**Cnpy2 (Canopy FGF signaling regulator 2) in Cricetulus griseus [G3HRP2]**

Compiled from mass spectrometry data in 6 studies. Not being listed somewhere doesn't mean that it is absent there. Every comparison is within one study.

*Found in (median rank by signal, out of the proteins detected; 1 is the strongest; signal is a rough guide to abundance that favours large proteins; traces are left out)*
  CHO-K1 cells  rank 540 of 3700 (4 studies, 150 to 680)
  CHO cells  rank 410 of 1100 (1 study)
  CHO-K1GS cells  rank 1200 of 4700 (1 study)
  V79 cells  rank 1500 of 2200 (1 study)

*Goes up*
  ArtB subunit (7.25 µg/ml, 4 h) vs buffer, in Chinese hamster ovary CHO-K1 cells: 1.5× (n=4)

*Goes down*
  stationary phase (168 h) vs exponential growth phase (96 h), in non-antibody-producing CHO-K1GS cells grown in shake-flask culture: 1.6× (n=4)